== Cricetulus griseus I79_005122 (Large ribosomal subunit protein eL20) ==

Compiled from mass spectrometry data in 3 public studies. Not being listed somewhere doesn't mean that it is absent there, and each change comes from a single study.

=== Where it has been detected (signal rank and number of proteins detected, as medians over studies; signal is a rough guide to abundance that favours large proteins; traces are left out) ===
* CHO-K1GS cells — #980 of 4700 (1 study)
* CHO-K1 cells — #1600 of 5000 (2 studies, 1100 to 2100)

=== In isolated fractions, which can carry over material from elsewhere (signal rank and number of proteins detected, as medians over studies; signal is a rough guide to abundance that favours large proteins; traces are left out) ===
* CHO cells, subcellular fractions pooled — #600 of 4600 (1 study)